## Deinococcus radiodurans DR_B0067 (Extracellular nuclease, putative)

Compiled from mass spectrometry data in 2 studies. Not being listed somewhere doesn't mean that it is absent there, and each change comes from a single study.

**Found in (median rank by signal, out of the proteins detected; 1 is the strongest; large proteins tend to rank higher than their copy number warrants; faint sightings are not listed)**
• cultured cells	rank 100 of 1300 (2 studies, 80 to 120)

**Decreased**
• 10 kGy ionizing radiation vs unirradiated, 1 h recovery, in Deinococcus radiodurans R1 cultures grown to exponential phase: 5.6× (n=3)
• 10 kGy ionizing radiation vs unirradiated, 4 h recovery, in Deinococcus radiodurans R1 cultures grown to exponential phase: 6.8× (n=3)